**Chlorocebus sabaeus XRN1 (5'-3' exoribonuclease 1)**

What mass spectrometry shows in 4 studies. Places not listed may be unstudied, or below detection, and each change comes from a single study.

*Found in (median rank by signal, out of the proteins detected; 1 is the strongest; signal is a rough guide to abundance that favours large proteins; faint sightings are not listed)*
COS-7 cells	rank 3200 of 7900 (1 study)
Vero E6 cells	rank 3200 of 6100 (1 study)
Vero E6 cells (Chlorocebus sabaeus with Severe acute respiratory syndrome coronavirus 2)	rank 3000 of 4400 (3 studies, 2900 to 3200)